gsk Guanosine-inosine kinase, Escherichia coli

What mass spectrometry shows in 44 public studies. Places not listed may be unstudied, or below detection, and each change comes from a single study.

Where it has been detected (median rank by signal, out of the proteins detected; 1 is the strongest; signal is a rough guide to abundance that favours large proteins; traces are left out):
* cultured cells (Escherichia coli with Escherichia virus T7) [#870 of 2700 (1 study)]
* cultured cells (Escherichia coli with Piromyces finnis) [#920 of 1600 (1 study)]
* cultured cells [#1100 of 2000 (37 studies, middle half 850 to 1300)]
* cultured cells (Escherichia coli with Escherichia phage hildybeyeler) [#1300 of 2400 (1 study)]
* biofilm [#1800 of 2500 (1 study)]

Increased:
* Escherichia coli W3110 Δrha cells carrying a rhamnose-inducible expression vector, grown in LB; periplasmic hGH production (Hbp signal peptide) vs empty vector: quantified only in Hbp-hGH (n=3)
* Escherichia coli K-12 cells growing in LB; 90 min outgrowth vs stationary phase (0 min): 2.6× (n=2)
* Escherichia coli K-12 MG1655 cultures; lon E240K suppressor vs rnpA49 parent, both at 40 C: 1.3× (n=2)
* Escherichia coli K-12 MG1655 cultures; 5x rnpA49 amplification vs rnpA49 parent, both at 40 C: 1.5× (n=2)
* Escherichia coli BW25113 cells grown in M9 minimal medium; glucose plus casamino acids vs glucose only, wild type: 1.6× (n=3)
* Escherichia coli BW25113 cells grown in M9 minimal medium; glucose plus casamino acids vs glucose only, argR deletion: 1.6× (n=3)
* Escherichia coli cells grown in M9 minimal medium; glucose plus casamino acids vs glucose only, strain LY177: 1.8× (n=3)

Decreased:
* Escherichia coli K-12 MG1655 cells; L31 deletion vs wild type: 1.6× (n=3)
* Escherichia coli K-12 cells; editing-deficient IleRS vs wild-type IleRS, both with clpB deletion and valine added: 1.9× (n=4)
* Escherichia coli K-12 cells; editing-deficient IleRS vs wild-type IleRS, both with clpB deletion and norvaline added: 2.4× (n=4)
* Escherichia coli K-12 cells; valine added vs no addition, editing-deficient IleRS with clpB deletion: 2× (n=4)
* Escherichia coli K-12 cells; norvaline added vs no addition, editing-deficient IleRS with clpB deletion: 2.2× (n=4); this study has 2 more such comparisons
* soluble fraction of E. coli delta metC cells grown in minimal medium to stationary phase; Resc4 expression vs natural metC expression: 1.6× (n=3)